CELE_T12B3.3 – GP-PDE domain-containing protein, Caenorhabditis elegans [Q9UAW8]

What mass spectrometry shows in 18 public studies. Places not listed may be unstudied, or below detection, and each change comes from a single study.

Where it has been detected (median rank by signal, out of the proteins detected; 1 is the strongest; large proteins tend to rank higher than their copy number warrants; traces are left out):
* intestine  rank 490 of 2100 (1 study)
* whole animal  rank 1500 of 5500 (2 studies, 1300 to 1700)
* whole body  rank 1600 of 5100 (5 studies, 840 to 2500)
* whole organism  rank 1700 of 4800 (4 studies, 1300 to 2900)
* larva  rank 1800 of 3300 (1 study)
* young adult  rank 2200 of 5200 (2 studies, 1600 to 2900)

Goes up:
* added Sip1 vs no added chaperone, in insoluble fraction of lysate from non-synchronized hsp-17 deletion Caenorhabditis elegans heated at 37 °C: 2.6x (n=4)

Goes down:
* UV-B (60 mJ/cm2, 6 h) vs mock treatment, in whole L1 larvae of Caenorhabditis elegans (wild type N2): 2.6x (n=5)
* UV-B (60 mJ/cm2, 6 h) vs mock treatment, in whole L1 larvae of Caenorhabditis elegans lin-52(n771) mutants: 2.2x (n=5)
* ufd-3 mutant vs wild type, in whole Caenorhabditis elegans worms: 1.5x (n=3)
* added Sip1 vs no added chaperone, in soluble fraction of lysate from non-synchronized hsp-17 deletion Caenorhabditis elegans heated at 37 °C: 1.9x (n=4)
* day 5 vs day 1 of adulthood, wild type, in whole adult C. elegans worms: 1.8x (n=4)
* day 15 vs day 1 of adulthood, wild type, in whole adult C. elegans worms: 3.3x (n=4)
* adult day 12 vs adult day 2, both control RNAi, in whole adult Caenorhabditis elegans worms fed E. coli HT115: 1.8x (n=5)
* 200 µg/mL silica nanoparticles vs water mock control, in whole 4-day-old adult Caenorhabditis elegans EG1285 unc-47p::GFP GABAergic reporter worms: 1.7x (n=6)

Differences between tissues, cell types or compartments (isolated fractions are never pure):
* gonad vs intestine, single-worm tissue, in Caenorhabditis elegans: 78x lower (n=6)
* gonad vs intestine, tissue pooled from five worms, in Caenorhabditis elegans: 160x lower (n=4)